== Serum bile acids in diet-induced obese male Wistar rats given an oral antibiotic cocktail ==

Male Wistar rats made obese on a two-choice diet of standard chow and high-fat food received an antibiotic cocktail in their drinking water (ampicillin, vancomycin, neomycin, metronidazole). Their serum bile acids were compared with untreated obese rats using a targeted LC-MS/MS bile acid panel. Gut bacteria normally deconjugate taurine- and glycine-linked bile acids and convert primary bile acids into secondary ones, so depleting them changes the circulating bile acid mix.

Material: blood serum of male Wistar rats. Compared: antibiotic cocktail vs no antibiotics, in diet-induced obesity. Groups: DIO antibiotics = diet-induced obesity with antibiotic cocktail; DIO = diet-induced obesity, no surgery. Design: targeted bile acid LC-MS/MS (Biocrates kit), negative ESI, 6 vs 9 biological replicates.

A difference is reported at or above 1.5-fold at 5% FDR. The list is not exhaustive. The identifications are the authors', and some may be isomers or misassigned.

Of 18 compounds compared, 1 was higher and 7 lower in “DIO antibiotics” than in “DIO”.

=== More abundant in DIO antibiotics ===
metabolite,fold_change
Tauromuricholic acid,2.9-fold

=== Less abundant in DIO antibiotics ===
molecule,fold_change
Cholic acid,14-fold
Glycoursodeoxycholic acid,13-fold
Tauroursodeoxycholic acid,5.9-fold
Deoxycholic acid,3.9-fold
Glycodeoxycholic acid,3-fold
omega-Muricholic acid,3-fold
Hyodeoxycholic acid,1.7-fold

Tauromuricholic acid, a taurine-conjugated primary bile acid that accumulates when bacterial deconjugation is lost, was the one species that rose. Unconjugated cholic acid and the secondary bile acids deoxycholic, hyodeoxycholic and ω-muricholic acid declined. The muricholic acid conjugate is measured as a combined α/β form.